**Danio rerio pelp1 – Proline-, glutamic acid- and leucine-rich protein 1**

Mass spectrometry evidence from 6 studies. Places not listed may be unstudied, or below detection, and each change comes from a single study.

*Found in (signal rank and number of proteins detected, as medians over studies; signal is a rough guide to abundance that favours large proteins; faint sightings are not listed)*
  embryo; #2100 of 5700 (2 studies, 2000 to 2100)
  gastrointestinal tract; #1100 of 1700 (1 study)
  larva; #2200 of 6000 (1 study)
  PAC2 cells; #3700 of 6400 (1 study)
  larval trunk; #3600 of 5700 (1 study)